== Rattus norvegicus Uqcc2 Ubiquinol-cytochrome-c reductase complex assembly factor 2 ==

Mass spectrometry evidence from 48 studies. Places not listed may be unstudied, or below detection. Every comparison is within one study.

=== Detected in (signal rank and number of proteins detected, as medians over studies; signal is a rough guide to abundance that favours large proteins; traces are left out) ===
- cardiomyocytes; rank 1200 of 4000 (1 study)
- kidney tubules; rank 1400 of 5900 (1 study)
- heart ventricle; rank 890 of 2100 (1 study)
- muscle; rank 900 of 1400 (1 study)
- spinal cord; rank 1800 of 5500 (4 studies, 1400 to 2800)
- right ventricle; rank 1700 of 5300 (1 study)
- heart; rank 1600 of 4300 (8 studies, middle half 1000 to 1900)
- cerebral cortex; rank 1600 of 3900 (1 study)
- heart left ventricle; rank 1500 of 3300 (3 studies, 1400 to 1700)
- left ventricle; rank 1900 of 5400 (1 study)
- atrial cardiomyocytes; rank 1700 of 4400 (1 study)
- INS-1E cells; rank 2600 of 10000 (1 study)
- skeletal muscle; rank 1300 of 2600 (2 studies, 770 to 1900)
- cultured neuronal cells; rank 2100 of 6300 (1 study)
- INS-1 832/13 cells; rank 1700 of 3200 (1 study)
- bone marrow mesenchymal stromal cells; rank 2600 of 7300 (1 study)
- glomerulus; rank 2500 of 6200 (1 study)
- brain; rank 1900 of 3200 (4 studies, 1400 to 2100)
- left atrium; rank 2500 of 5600 (1 study)
- nucleus accumbens; rank 2700 of 5900 (2 studies, 2600 to 2700)
- right atrium; rank 2600 of 5700 (1 study)
- testis; rank 2300 of 4200 (2 studies, 1600 to 3100)
- kidney; rank 2900 of 6200 (4 studies, 1600 to 3800)
- hippocampus; rank 2700 of 4800 (7 studies, 1900 to 3500)
- PC12 cells; rank 2300 of 3600 (1 study)
- lateral septum; rank 2400 of 3800 (1 study)
- medial prefrontal cortex; rank 2600 of 4500 (1 study)
- INS-1 cells; rank 2900 of 5000 (1 study)
- liver; rank 2500 of 3700 (4 studies, 1400 to 4700)
- frontal cortex; rank 3200 of 5800 (2 studies, 2900 to 3400)
- primitive heart tube; rank 3700 of 7100 (1 study)
- cerebellum molecular layer; rank 3300 of 5100 (1 study)
- heart primordium; rank 4000 of 7200 (1 study)
- neurointermediate lobe of pituitary; rank 4200 of 7000 (1 study)

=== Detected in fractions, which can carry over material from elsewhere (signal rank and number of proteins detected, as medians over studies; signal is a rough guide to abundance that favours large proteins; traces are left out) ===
- INS-1E cells, membranes; rank 1200 of 9300 (1 study)
- INS-1E cells, nucleus; rank 2500 of 9300 (1 study)

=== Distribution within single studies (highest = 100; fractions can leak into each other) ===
- right ventricle 100, left ventricle 94, right atrium 46, left atrium 39
- heart 100, skeletal muscle 89, brain 48, liver 35, down to spleen 12
- skeletal muscle 100, kidney 67, testis 59, lung 28
- fractions of INS-1E cells: membranes 100, nucleus 44, whole 36

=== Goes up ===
- angiotumoroid (tumor cells plus microvascular fragments) vs microvascular fragment spheroid — angiotumoroids of primary rat breast tumor cells co-cultured with adipose-derived microvascular fragments in low-attachment culture vs spheroids of rat adipose-derived microvascular fragments grown in low-attachment culture — 1.8x (n=4)

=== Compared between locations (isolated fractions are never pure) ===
- membrane fraction vs total lysate — Rattus norvegicus INS-1E cells — 2.1x higher (n=3)
- left atrium vs left ventricle — heart tissue of rats — 1.9x lower (n=3)
- lung vs kidney — Rattus norvegicus — 2.6x lower (n=4)
- skeletal muscle vs liver, both fresh frozen — Rattus norvegicus — 2.8x higher (n=4)
- right atrium vs right ventricle — heart tissue of rats — 2.2x lower (n=3)
- leg muscle vs kidney — Rattus norvegicus — 1.6x higher (n=4)